# PRKACA, cAMP-dependent protein kinase catalytic subunit alpha in Macaca mulatta [H9EQQ4]

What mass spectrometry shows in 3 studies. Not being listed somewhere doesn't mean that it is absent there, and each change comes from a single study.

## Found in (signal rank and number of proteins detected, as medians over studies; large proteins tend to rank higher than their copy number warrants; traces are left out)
  seminal plasma [no. 280 of 1600 (1 study)]
  hypothalamus [no. 610 of 6100 (1 study)]
  frontal pole [no. 1800 of 6000 (1 study)]
  entorhinal cortex [no. 840 of 1300 (1 study)]
  ovary [no. 1700 of 4400 (1 study)]
  uterus [no. 2300 of 4800 (1 study)]
  fallopian tube [no. 2700 of 6400 (1 study)]
  pituitary gland [no. 3200 of 7200 (1 study)]